**DXR, 1-deoxy-D-xylulose 5-phosphate reductoisomerase, chloroplastic, Arabidopsis thaliana**

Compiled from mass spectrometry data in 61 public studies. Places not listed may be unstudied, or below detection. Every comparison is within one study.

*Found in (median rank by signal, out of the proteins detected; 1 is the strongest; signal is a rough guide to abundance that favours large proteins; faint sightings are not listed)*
  rosette	rank 430 of 2500 (5 studies, 260 to 560)
  seedling	rank 560 of 3800 (19 studies, middle half 480 to 740)
  shoot	rank 590 of 4100 (6 studies, 400 to 790)
  seedling (Arabidopsis thaliana with Actinacidiphila bryophytorum)	rank 490 of 2400 (1 study)
  seedling (Arabidopsis thaliana with Actinacidiphila cocklensis)	rank 540 of 2400 (1 study)
  leaf	rank 530 of 2100 (17 studies, middle half 350 to 680)
  leaf epidermis	rank 730 of 3700 (1 study)
  whole plant	rank 820 of 4600 (5 studies, 770 to 1500)
  leaf epidermis (Arabidopsis thaliana with Fusarium graminearum)	rank 1000 of 3600 (1 study)
  cell suspension culture	rank 2000 of 4800 (1 study)
  root	rank 2600 of 6600 (5 studies, 1300 to 3300)
  cultured cells	rank 2400 of 5100 (2 studies, 1300 to 3600)
  seed	rank 3600 of 7800 (1 study)

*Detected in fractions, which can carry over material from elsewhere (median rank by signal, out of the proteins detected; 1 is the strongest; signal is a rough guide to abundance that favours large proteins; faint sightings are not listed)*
  cotyledon, soluble fraction	rank 180 of 1800 (1 study)
  leaf, apoplastic fluid	rank 310 of 1300 (1 study)
  leaf, chloroplasts	rank 380 of 1400 (1 study)
  cell suspension culture, soluble fraction	rank 1300 of 6000 (1 study)

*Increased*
  YFP-AFP2 overexpression vs Col-0 wild type [dry seeds of Arabidopsis thaliana]: 2.7x (n=3)
  YFP-AFP2 overexpression vs dwa1 dwa2 double mutant, both in dwa1 dwa2 background [dry seeds of Arabidopsis thaliana]: 2.3x (n=3)
  imbibed (48 h) vs freshly harvested seeds, polysomal fraction [seeds of Arabidopsis thaliana accession Col-0]: 16x (n=3)
  72 h white light vs 0 h (etiolated) [whole seedlings of Arabidopsis thaliana Col-0 grown 3 days in the dark]: 2.3x (n=3)
  96 h white light vs 0 h (etiolated) [whole seedlings of Arabidopsis thaliana Col-0 grown 3 days in the dark]: 2.7x (n=3)

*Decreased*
  phosphate vs phosphate-starved [Arabidopsis thaliana suspension cell cultures]: 1.6x (n=4)
  combined high light and chilling stress (72 h) vs control conditions, in Col-0 [rosette leaves of Arabidopsis thaliana Col-0 plants]: 1.8x (n=3)
  Cvi-0 vs Col-0, imbibed seeds, monosomal fraction [seeds of Arabidopsis thaliana accession Cvi-0 vs seeds of Arabidopsis thaliana accession Col-0]: 10x (n=3)
  Cvi-0 vs Col-0, imbibed seeds, polysomal fraction [seeds of Arabidopsis thaliana accession Cvi-0 vs seeds of Arabidopsis thaliana accession Col-0]: 14x (n=3)
  lincomycin vs untreated, in Col-0 [6-day-old Arabidopsis thaliana Col-0 seedlings]: 5.4x (n=3)
  lincomycin vs untreated, in gun1-102 mutant [6-day-old Arabidopsis thaliana gun1-102 mutant seedlings]: 4.7x (n=3)
  var1-1 mutant vs wild type, under cold stress at 12 °C [whole Arabidopsis thaliana plants]: 2.1x (n=3)
  proUBQ10::sfGFP-MfnG (OMY-producing) vs wild type [shoots of 14-day-old Arabidopsis thaliana seedlings grown on MS Gelzan plates]: 1.5x (n=3)
  nitrogen starvation vs control with nitrogen [Arabidopsis thaliana Col-0 plants]: 2.5x (n=4)
  carbon starvation vs control with carbon, in atg5 knockout [Arabidopsis thaliana plants]: 3x (n=4)
  nitrogen starvation vs control with nitrogen, in atg5 knockout [Arabidopsis thaliana plants]: 3.5x (n=4)
  carbon starvation vs control with carbon, in atg7 knockout [Arabidopsis thaliana plants]: 2.3x (n=4); this study has 3 more such comparisons